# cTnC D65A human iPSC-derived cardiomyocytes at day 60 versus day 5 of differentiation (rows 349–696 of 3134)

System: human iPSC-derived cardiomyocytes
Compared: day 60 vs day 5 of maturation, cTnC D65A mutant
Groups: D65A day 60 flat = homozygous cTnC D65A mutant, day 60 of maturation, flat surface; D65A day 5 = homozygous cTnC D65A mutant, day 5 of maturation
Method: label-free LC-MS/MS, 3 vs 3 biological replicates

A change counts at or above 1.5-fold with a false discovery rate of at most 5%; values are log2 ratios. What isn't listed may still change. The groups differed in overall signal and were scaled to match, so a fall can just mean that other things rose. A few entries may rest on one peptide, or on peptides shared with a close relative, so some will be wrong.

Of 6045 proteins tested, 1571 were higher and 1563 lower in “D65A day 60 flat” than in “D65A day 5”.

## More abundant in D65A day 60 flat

| Gene | Protein name | Log2 fold change |
| --- | --- | --- |
| CASQ2 | Calsequestrin-2 | +4.9 |
| SIAE | Sialate O-acetylesterase | +4.9 |
| FHL2 | Four and a half LIM domains protein 2 | +4.9 |
| COL4A1 | Collagen alpha-1(IV) chain | +4.9 |
| GNG12 | Guanine nucleotide-binding protein G(I)/G(S)/G(O) subunit gamma-12 | +4.9 |
| ASAH1 | Ceramidase | +4.8 |
| MFGE8 | Lactadherin | +4.8 |
| PPP1R12B | Protein phosphatase 1 regulatory subunit 12B | +4.8 |
| PLCXD3 | PI-PLC X domain-containing protein 3 | +4.8 |
| ITGA1 | Integrin alpha-1 | +4.8 |
| LGALS1 | Galectin-1 | +4.7 |
| SH3BGR | SH3 domain-binding glutamic acid-rich protein | +4.7 |
| HSPG2 | Basement membrane-specific heparan sulfate proteoglycan core protein | +4.7 |
| HACD1 | Very-long-chain (3R)-3-hydroxyacyl-CoA dehydratase 1 | +4.7 |
| SLMAP | Sarcolemmal membrane-associated protein | +4.7 |
| ITGA9 | Integrin alpha-9 | +4.7 |
| COL12A1 | Collagen alpha-1(XII) chain | +4.7 |
| ITGA3 | Integrin alpha-3 | +4.6 |
| DPP7 | Dipeptidyl peptidase 2 | +4.6 |
| PBLD | Phenazine biosynthesis-like domain-containing protein | +4.6 |
| CAB39L | Calcium-binding protein 39-like | +4.6 |
| RELN | Reelin | +4.6 |
| DPYSL4 | Dihydropyrimidinase-related protein 4 | +4.6 |
| AQP1 | Aquaporin-1 | +4.6 |
| PGM5 | Phosphoglucomutase-like protein 5 | +4.6 |
| FBLIM1 | Filamin-binding LIM protein 1 | +4.6 |
| LIMCH1 | LIM and calponin homology domains-containing protein 1 | +4.6 |
| GYG1 | Glycogenin-1 | +4.6 |
| HSPB1 | Heat shock protein beta-1 | +4.5 |
| ST3GAL1 | CMP-N-acetylneuraminate-beta-galactosamide-alpha-2,3-sialyltransferase 1 | +4.5 |
| MELTF | Melanotransferrin | +4.5 |
| MYH4 | Myosin-4 | +4.5 |
| RAB24 | Ras-related protein Rab-24 | +4.5 |
| PGPEP1 | Pyroglutamyl-peptidase 1 | +4.5 |
| TGM2 | Protein-glutamine gamma-glutamyltransferase 2 | +4.5 |
| THAP4 | Peroxynitrite isomerase THAP4 | +4.5 |
| DGKA | Diacylglycerol kinase alpha | +4.5 |
| DENND5B | DENN domain-containing protein 5B | +4.5 |
| NNT | NAD(P) transhydrogenase, mitochondrial | +4.4 |
| NUBPL | Iron-sulfur cluster transfer protein NUBPL | +4.4 |
| MLYCD | Malonyl-CoA decarboxylase, mitochondrial | +4.4 |
| PTGIS | Prostacyclin synthase | +4.4 |
| COL1A1 | Collagen alpha-1(I) chain | +4.4 |
| SLC25A12 | Electrogenic aspartate/glutamate antiporter SLC25A12, mitochondrial | +4.4 |
| PROS1 | Vitamin K-dependent protein S | +4.4 |
| NIPSNAP2 | Protein NipSnap homolog 2 | +4.3 |
| GMPR | GMP reductase 1 | +4.3 |
| MYO18A | Unconventional myosin-XVIIIa | +4.3 |
| COL4A2 | Collagen alpha-2(IV) chain | +4.3 |
| DGLUCY | D-glutamate cyclase, mitochondrial | +4.3 |
| MYLK3 | Myosin light chain kinase 3 | +4.3 |
| HK1 | Hexokinase-1 | +4.3 |
| UAP1L1 | UDP-N-acetylhexosamine pyrophosphorylase-like protein 1 | +4.3 |
| HSPA4L | Heat shock 70 kDa protein 4L | +4.3 |
| TAGLN | Transgelin | +4.3 |
| MYL2 | Myosin regulatory light chain 2, ventricular/cardiac muscle isoform | +4.2 |
| CFC1B | Cryptic family protein 1B | +4.2 |
| ACOT1 | Acyl-coenzyme A thioesterase 1 | +4.2 |
| PDE3A | cGMP-inhibited 3',5'-cyclic phosphodiesterase 3A | +4.2 |
| PXYLP1 | 2-phosphoxylose phosphatase 1 | +4.2 |
| LMNA | Prelamin-A/C | +4.2 |
| FHL1 | Four and a half LIM domains protein 1 | +4.2 |
| NEXN | Nexilin | +4.1 |
| BICD2 | Protein bicaudal D homolog 2 | +4.1 |
| ACAD8 | Isobutyryl-CoA dehydrogenase, mitochondrial | +4.1 |
| JPH2 | Junctophilin-2 | +4.1 |
| POPDC2 | Popeye domain-containing protein 2 | +4.1 |
| TOM1L2 | TOM1-like protein 2 | +4.1 |
| EMILIN2 | EMILIN-2 | +4.1 |
| RRAS | Ras-related protein R-Ras | +4.1 |
| IDH3G | Isocitrate dehydrogenase [NAD] subunit gamma, mitochondrial | +4.1 |
| CD44 | CD44 antigen | +4.0 |
| SCRN3 | Secernin-3 | +4.0 |
| MICAL3 | [F-actin]-monooxygenase MICAL3 | +4.0 |
| RIT1 | GTP-binding protein Rit1 | +4.0 |
| PM20D2 | Xaa-Arg dipeptidase | +4.0 |
| RAP1A | Ras-related protein Rap-1A | +4.0 |
| SOWAHC | Ankyrin repeat domain-containing protein SOWAHC | +4.0 |
| PRSS23 | Serine protease 23 | +4.0 |
| MYL4 | Myosin light chain 4 | +4.0 |
| XIRP1 | Xin actin-binding repeat-containing protein 1 | +4.0 |
| CPNE5 | Copine-5 | +3.9 |
| DCLK2 | Serine/threonine-protein kinase DCLK2 | +3.9 |
| TRIM55 | Tripartite motif-containing protein 55 | +3.9 |
| DTNA | Dystrobrevin alpha | +3.9 |
| FHOD3 | FH1/FH2 domain-containing protein 3 | +3.9 |
| PFKP | ATP-dependent 6-phosphofructokinase, platelet type | +3.9 |
| ABAT | 4-aminobutyrate aminotransferase, mitochondrial | +3.9 |

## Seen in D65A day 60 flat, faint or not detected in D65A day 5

| Gene name | Protein name | Replicates detected |
| --- | --- | --- |
| DECR2 | Peroxisomal 2,4-dienoyl-CoA reductase [(3E)-enoyl-CoA-producing] | 3/3 |
| PPM1K | Protein phosphatase Mn(2+)-dependent 1K | 3/3 |
| ECM2 | Extracellular matrix protein 2 | 3/3 |
| TMEM109 | Voltage-gated monoatomic cation channel TMEM109 | 3/3 |
| FCGRT | IgG receptor FcRn large subunit p51 | 3/3 |
| B3GALNT1 | UDP-GalNAc:beta-1,3-N-acetylgalactosaminyltransferase 1 | 3/3 |
| KDSR | 3-ketodihydrosphingosine reductase | 3/3 |
| SLC25A46 | Mitochondrial outer membrane protein SLC25A46 | 3/3 |
| MTHFR | Methylenetetrahydrofolate reductase | 3/3 |
| MTFMT | Methionyl-tRNA formyltransferase, mitochondrial | 3/3 |
| RBMS3 | RNA-binding motif, single-stranded-interacting protein 3 | 3/3 |
| KCTD7 | BTB/POZ domain-containing protein KCTD7 | 3/3 |
| CROT | Peroxisomal carnitine O-octanoyltransferase | 3/3 |
| GRID1 | Glutamate receptor | 3/3 |
| MOXD1 | DBH-like monooxygenase protein 1 | 3/3 |
| PROX2 | Prospero homeobox protein 2 | 3/3 |
| MAN2A2 | Alpha-mannosidase 2x | 3/3 |
| MTHFD2L | Bifunctional methylenetetrahydrofolate dehydrogenase/cyclohydrolase 2, mitochondrial | 3/3 |
| IFIT1 | Antiviral innate immune response effector IFIT1 | 3/3 |
| PACS2 | Phosphofurin acidic cluster sorting protein 2 | 3/3 |
| RCSD1 | CapZ-interacting protein | 3/3 |
| PCDHGB6 | Protocadherin gamma-B6 | 3/3 |
| ARHGAP31 | Rho GTPase-activating protein 31 | 3/3 |
| COL6A3 | Collagen alpha-3(VI) chain | 3/3 |
| MTIF2 | Translation initiation factor IF-2, mitochondrial | 3/3 |
| NDNF | Protein NDNF | 3/3 |
| GBP2 | Guanylate-binding protein 2 | 3/3 |
| PANX2 | Pannexin-2 | 3/3 |
| PTPN9 | Tyrosine-protein phosphatase non-receptor type 9 | 3/3 |
| PTK2B | Protein-tyrosine kinase 2-beta | 3/3 |
| ANKH | Mineralization regulator ANKH | 3/3 |
| COL4A3 | Collagen alpha-3(IV) chain | 3/3 |
| ALPK2 | Alpha-protein kinase 2 | 3/3 |
| RAB32 | Ras-related protein Rab-32 | 3/3 |
| CHSY1 | Chondroitin sulfate synthase 1 | 3/3 |
| MINDY1 | Ubiquitin carboxyl-terminal hydrolase MINDY-1 | 3/3 |
| SYNPO | Synaptopodin | 3/3 |
| TYK2 | Tyrosine-protein kinase | 3/3 |
| USP25 | Ubiquitin carboxyl-terminal hydrolase 25 | 3/3 |
| DDX58 | RNA helicase | 3/3 |
| GUCY2D | Retinal guanylyl cyclase 1 | 3/3 |
| QPCTL | Glutaminyl-peptide cyclotransferase-like protein | 3/3 |
| HSPB8 | Heat shock protein beta-8 | 3/3 |
| HCN1 | Potassium/sodium hyperpolarization-activated cyclic nucleotide-gated channel 1 | 3/3 |
| EFEMP1 | EGF-containing fibulin-like extracellular matrix protein 1 | 3/3 |
| TMEM102 | Transmembrane protein 102 | 3/3 |
| AKAP6 | A-kinase anchor protein 6 | 3/3 |
| THAP9 | DNA transposase THAP9 | 3/3 |
| TRMT61B | tRNA (adenine(58)-N(1))-methyltransferase, mitochondrial | 3/3 |
| DDX60 | Probable ATP-dependent RNA helicase DDX60 | 3/3 |
| NUDT14 | Uridine diphosphate glucose pyrophosphatase NUDT14 | 3/3 |
| HYI | Putative hydroxypyruvate isomerase | 3/3 |
| ACOT11 | Acyl-coenzyme A thioesterase 11 | 3/3 |
| TRIM16 | Tripartite motif-containing protein 16 | 3/3 |
| CXCL12 | Stromal cell-derived factor 1 | 3/3 |
| MYPN | Myopalladin | 3/3 |
| FAM78A | Protein FAM78A | 3/3 |
| DVL1P1 | Putative segment polarity protein dishevelled homolog DVL1P1 | 3/3 |
| PDGFD | Platelet-derived growth factor D | 3/3 |
| GNG7 | Guanine nucleotide-binding protein G(I)/G(S)/G(O) subunit gamma-7 | 3/3 |
| GSTM1 | Glutathione S-transferase Mu 1 | 3/3 |
| DUSP28 | Dual-specificity phosphatase 28 | 3/3 |
| WNT11 | Protein Wnt-11 | 3/3 |
| CFAP58 | Cilia- and flagella-associated protein 58 | 3/3 |
| HECW2 | E3 ubiquitin-protein ligase HECW2 | 3/3 |
| CACNB1 | Voltage-dependent L-type calcium channel subunit beta-1 | 3/3 |
| GAREM1 | GRB2-associated and regulator of MAPK protein 1 | 3/3 |
| STC2 | Stanniocalcin-2 | 3/3 |
| PIP5K1C | Phosphatidylinositol 4-phosphate 5-kinase type-1 gamma | 3/3 |
| NGFR | Tumor necrosis factor receptor superfamily member 16 | 3/3 |
| SLC1A4 | Neutral amino acid transporter A | 3/3 |
| TSPO | Translocator protein | 3/3 |
| ITGA4 | Integrin alpha-4 | 3/3 |
| BTN3A1 | Butyrophilin subfamily 3 member A1 | 3/3 |
| CASZ1 | Zinc finger protein castor homolog 1 | 3/3 |
| DDX60L | Probable ATP-dependent RNA helicase DDX60-like | 3/3 |
| FSD1L | FSD1-like protein | 3/3 |
| PRDM14 | PR domain zinc finger protein 14 | 3/3 |
| TM7SF2 | Delta(14)-sterol reductase TM7SF2 | 3/3 |
| ZCCHC14 | Zinc finger CCHC domain-containing protein 14 | 3/3 |
| PNPLA7 | Patatin-like phospholipase domain-containing protein 7 | 3/3 |
| GIMAP1 | GTPase IMAP family member 1 | 3/3 |
| GPR180 | Integral membrane protein GPR180 | 3/3 |
| LOXL3 | Lysyl oxidase homolog | 3/3 |
| OPHN1 | Oligophrenin-1 | 3/3 |

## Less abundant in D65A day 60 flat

| Symbol | Name | Log2 fold change |
| --- | --- | --- |
| ADGRL2 | Adhesion G protein-coupled receptor L2 | -3.9 |
| PLIN2 | Perilipin-2 | -3.9 |
| IMPA2 | Inositol monophosphatase 2 | -3.9 |
| SERBP1 | SERPINE1 mRNA-binding protein 1 | -3.9 |
| FADS2 | Acyl-CoA 6-desaturase | -3.9 |
| SNRNP40 | U5 small nuclear ribonucleoprotein 40 kDa protein | -3.9 |
| MIS18A | Protein Mis18-alpha | -3.9 |
| RPL27 | Large ribosomal subunit protein eL27 | -3.9 |
| THUMPD1 | THUMP domain-containing protein 1 | -3.9 |
| FABP5 | Fatty acid-binding protein 5 | -3.9 |
| DNAJC17 | DnaJ homolog subfamily C member 17 | -3.9 |
| CIT | Citron Rho-interacting kinase | -3.9 |
| TOMM34 | Mitochondrial import receptor subunit TOM34 | -3.9 |
| METTL16 | RNA N(6)-adenosine-methyltransferase METTL16 | -3.9 |
| EPCAM | Epithelial cell adhesion molecule | -3.9 |
| KCTD15 | BTB/POZ domain-containing protein KCTD15 | -3.8 |
| RAB3B | Ras-related protein Rab-3B | -3.8 |
| UHRF1 | E3 ubiquitin-protein ligase UHRF1 | -3.8 |
| ZNF358 | Zinc finger protein 358 | -3.8 |
| CHMP5 | Charged multivesicular body protein 5 | -3.8 |
| NUFIP2 | FMR1-interacting protein NUFIP2 | -3.8 |
| TIMELESS | Protein timeless homolog | -3.7 |
| NOSIP | Nitric oxide synthase-interacting protein | -3.7 |
| MGMT | 6-O-methylguanine-DNA methyltransferase | -3.7 |
| WTAP | Pre-mRNA-splicing regulator WTAP | -3.7 |
| PRRC2A | Protein PRRC2A | -3.7 |
| PPAT | Amidophosphoribosyltransferase | -3.7 |
| WBP11 | WW domain-binding protein 11 | -3.7 |
| WDHD1 | WD repeat and HMG-box DNA-binding protein 1 | -3.7 |
| CTH | Cystathionine gamma-lyase | -3.7 |
| ZNF618 | Zinc finger protein 618 | -3.7 |
| DCAF13 | DDB1- and CUL4-associated factor 13 | -3.7 |
| RPP30 | Ribonuclease P protein subunit p30 | -3.7 |
| MED28 | Mediator complex subunit 28 | -3.7 |
| HMCES | Abasic site processing protein HMCES | -3.7 |
| C11orf58 | Chromosome 11 open reading frame 58 | -3.7 |
| SHMT1 | Serine hydroxymethyltransferase, cytosolic | -3.6 |
| CST4 | Cystatin-S | -3.6 |
| ORC2 | Origin recognition complex subunit 2 | -3.6 |
| DDX10 | Probable ATP-dependent RNA helicase DDX10 | -3.6 |
| GRWD1 | Glutamate-rich WD repeat-containing protein 1 | -3.6 |
| PLEKHA5 | Pleckstrin homology domain-containing family A member 5 | -3.6 |
| AXL | Tyrosine-protein kinase receptor UFO | -3.6 |
| FUBP3 | Far upstream element-binding protein 3 | -3.6 |
| SON | Protein SON | -3.6 |
| DDX21 | Nucleolar RNA helicase 2 | -3.6 |
| RFC3 | Replication factor C subunit 3 | -3.6 |
| PRIM1 | DNA primase | -3.6 |
| SMARCE1 | SWI/SNF-related matrix-associated actin-dependent regulator of chromatin subfamily E member 1 | -3.6 |
| TCEA1 | Transcription elongation factor A protein 1 | -3.5 |
| PLPP3 | Phospholipid phosphatase 3 | -3.5 |
| EXOSC3 | Exosome complex component RRP40 | -3.5 |
| SLC2A3 | Solute carrier family 2, facilitated glucose transporter member 3 | -3.5 |
| DPH7 | Diphthine methyltransferase | -3.5 |
| CDKAL1 | Threonylcarbamoyladenosine tRNA methylthiotransferase | -3.5 |
| AP1M2 | AP-1 complex subunit mu-2 | -3.5 |
| NSMCE1 | Non-structural maintenance of chromosomes element 1 homolog | -3.5 |
| NUF2 | Kinetochore protein Nuf2 | -3.5 |
| YBX1 | Y-box-binding protein 1 | -3.5 |
| WDR43 | WD repeat-containing protein 43 | -3.5 |
| POLR2J | DNA-directed RNA polymerase II subunit RPB11-a | -3.5 |
| PHACTR4 | Phosphatase and actin regulator 4 | -3.5 |
| DDA1 | DET1- and DDB1-associated protein 1 | -3.5 |
| SENP1 | Sentrin-specific protease 1 | -3.5 |
| MRPS17 | 28S ribosomal protein S17, mitochondrial | -3.5 |
| ANAPC1 | Anaphase-promoting complex subunit 1 | -3.5 |
| MPHOSPH10 | U3 small nucleolar ribonucleoprotein protein MPP10 | -3.5 |
| URI1 | Unconventional prefoldin RPB5 interactor 1 | -3.5 |
| ZNF346 | Zinc finger protein 346 | -3.5 |
| POGK | Pogo transposable element with KRAB domain | -3.4 |
| MAU2 | MAU2 chromatid cohesion factor homolog | -3.4 |
| PGRMC1 | Membrane-associated progesterone receptor component 1 | -3.4 |
| ZNF143 | Zinc finger protein 143 | -3.4 |
| SIN3A | Paired amphipathic helix protein Sin3a | -3.4 |
| LRP2 | Low-density lipoprotein receptor-related protein 2 | -3.4 |
| WDR54 | WD repeat-containing protein 54 | -3.4 |
| DDX20 | Probable ATP-dependent RNA helicase DDX20 | -3.4 |
| FRG1 | Protein FRG1 | -3.4 |
| MEF2C | Myocyte-specific enhancer factor 2C | -3.4 |
| SEC23B | Protein transport protein Sec23B | -3.4 |
| ADISSP | Adipose-secreted signaling protein | -3.3 |
| SNRNP70 | U1 small nuclear ribonucleoprotein 70 kDa | -3.3 |
| DNTTIP2 | Deoxynucleotidyltransferase terminal-interacting protein 2 | -3.3 |
| SMARCC1 | SWI/SNF complex subunit SMARCC1 | -3.3 |
| GLDC | Glycine dehydrogenase (decarboxylating), mitochondrial | -3.3 |
| SPEN | Msx2-interacting protein | -3.3 |
| SMARCA4 | Transcription activator BRG1 | -3.3 |

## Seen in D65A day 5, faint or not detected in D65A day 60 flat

| Gene | Protein name | Replicates detected |
| --- | --- | --- |
| TIMM8B | Mitochondrial import inner membrane translocase subunit | 3/3 |
| TENM4 | Teneurin-4 | 3/3 |
| SNAPC1 | snRNA-activating protein complex subunit 1 | 3/3 |
| TBC1D22A | TBC1 domain family member 22A | 3/3 |
| SPOUT1 | 28S rRNA (uridine-N(3))-methyltransferase | 3/3 |
| FAM89A | Protein FAM89A | 3/3 |
| VRK3 | Serine/threonine-protein kinase VRK3 | 3/3 |
| C19orf25 | UPF0449 protein C19orf25 | 3/3 |
| TPX2 | Targeting protein for Xklp2 | 3/3 |
| ATL2 | Atlastin-2 | 3/3 |
| LTV1 | Protein LTV1 homolog | 3/3 |
| PTPN14 | Tyrosine-protein phosphatase non-receptor type 14 | 3/3 |
| EAPP | E2F-associated phosphoprotein | 3/3 |
| NUFIP1 | FMR1-interacting protein NUFIP1 | 3/3 |
| SUV39H2 | Histone-lysine N-methyltransferase SUV39H2 | 3/3 |
| GLCCI1 | Glucocorticoid-induced transcript 1 protein | 3/3 |
| GABPA | GA-binding protein alpha chain | 3/3 |
| CD276 | CD276 antigen | 3/3 |
| TRPM7 | Transient receptor potential cation channel subfamily M member 7 | 3/3 |
| CD34 | Hematopoietic progenitor cell antigen CD34 | 3/3 |
| BRAP | BRCA1-associated protein | 3/3 |
| FANCL | E3 ubiquitin-protein ligase FANCL | 3/3 |
| TADA1 | Transcriptional adapter 1 | 3/3 |
| NYNRIN | Protein NYNRIN | 3/3 |
| MIOS | GATOR2 complex protein MIOS | 3/3 |
| KCTD1 | BTB/POZ domain-containing protein KCTD1 | 3/3 |
| DNAJB14 | DnaJ homolog subfamily B member 14 | 3/3 |
| KDM2B | Lysine-specific demethylase 2B | 3/3 |
| SVEP1 | Sushi, von Willebrand factor type A, EGF and pentraxin domain-containing protein 1 | 3/3 |
| TACC3 | Transforming acidic coiled-coil-containing protein 3 | 3/3 |
| SLC39A10 | Zinc transporter ZIP10 | 3/3 |
| RNF138 | E3 ubiquitin-protein ligase RNF138 | 3/3 |
| RRP15 | RRP15-like protein | 3/3 |
| CCDC81 | Coiled-coil domain-containing protein 81 | 3/3 |
| ENPP1 | Ectonucleotide pyrophosphatase/phosphodiesterase family member 1 | 3/3 |
| ARID3B | AT-rich interactive domain-containing protein 3B | 3/3 |
| ZBTB21 | Zinc finger and BTB domain-containing protein 21 | 3/3 |
| WDR76 | WD repeat-containing protein 76 | 3/3 |
| SCAF1 | Splicing factor, arginine/serine-rich 19 | 3/3 |
| SPAG5 | Sperm-associated antigen 5 | 3/3 |
| PINX1 | PIN2/TERF1-interacting telomerase inhibitor 1 | 3/3 |
| R3HCC1L | Coiled-coil domain-containing protein R3HCC1L | 3/3 |
| RBMX2 | RNA-binding motif protein, X-linked 2 | 3/3 |
| GTF2IRD1 | General transcription factor II-I repeat domain-containing protein 1 | 3/3 |
| UBE3D | E3 ubiquitin-protein ligase E3D | 3/3 |
| TUFT1 | Tuftelin | 3/3 |
| BRMS1 | Breast cancer metastasis-suppressor 1 | 3/3 |
| MPG | 3-methyladenine DNA glycosidase | 3/3 |
| NOP53 | Ribosome biogenesis protein NOP53 | 3/3 |
| PLXNB1 | Plexin-B1 | 3/3 |
| SYF2 | Pre-mRNA-splicing factor SYF2 | 3/3 |
| PCGF6 | Polycomb group RING finger protein 6 | 3/3 |
| KCNN2 | Small conductance calcium-activated potassium channel protein 2 | 3/3 |
| SP1 | Transcription factor Sp1 | 3/3 |
| EFCAB7 | EF-hand calcium-binding domain-containing protein 7 | 3/3 |
| BARD1 | BRCA1-associated RING domain protein 1 | 3/3 |
| KIF16B | Kinesin-like protein KIF16B | 3/3 |
| ARID4A | AT-rich interactive domain-containing protein 4A | 3/3 |
| CRAMP1 | Protein cramped-like | 3/3 |
| PGAM4 | Probable phosphoglycerate mutase 4 | 3/3 |
| PHAX | Phosphorylated adapter RNA export protein | 3/3 |
| MED7 | Mediator of RNA polymerase II transcription subunit 7 | 3/3 |
| RPL34 | Large ribosomal subunit protein eL34 | 3/3 |
| ACVR2B | Activin receptor type-2B | 3/3 |
| NUS1 | Dehydrodolichyl diphosphate synthase complex subunit NUS1 | 3/3 |
| ZNF830 | Zinc finger protein 830 | 3/3 |
| WDR45 | WD repeat domain phosphoinositide-interacting protein 4 | 3/3 |
| APLF | Aprataxin and PNK-like factor | 3/3 |
| CCNB1 | G2/mitotic-specific cyclin-B1 | 3/3 |
| PLD2 | Phospholipase D2 | 3/3 |
| SETD2 | Histone-lysine N-methyltransferase SETD2 | 3/3 |
| MED10 | Mediator of RNA polymerase II transcription subunit 10 | 3/3 |
| ATAD2B | ATPase family AAA domain-containing protein 2B | 3/3 |
| PYGO2 | Pygopus homolog 2 | 3/3 |
| DIS3L | DIS3-like exonuclease 1 | 3/3 |
| CD9 | Tetraspanin | 3/3 |
| CBLB | E3 ubiquitin-protein ligase CBL | 3/3 |
| KCTD14 | BTB/POZ domain-containing protein KCTD14 | 3/3 |
| RWDD2B | RWD domain-containing protein 2B | 3/3 |
| ESRRG | Estrogen-related receptor gamma | 3/3 |
| BUB1 | Mitotic checkpoint serine/threonine-protein kinase BUB1 | 3/3 |
| LPGAT1 | Acyl-CoA:lysophosphatidylglycerol acyltransferase 1 | 3/3 |
| PI4K2B | Phosphatidylinositol 4-kinase type 2-beta | 3/3 |
| SH3KBP1 | SH3 domain-containing kinase-binding protein 1 | 3/3 |
| FBN3 | Fibrillin-3 | 3/3 |
| LIPG | Endothelial lipase | 3/3 |
| GCNT2 | N-acetyllactosaminide beta-1,6-N-acetylglucosaminyl-transferase | 3/3 |
| UBN2 | Ubinuclein-2 | 3/3 |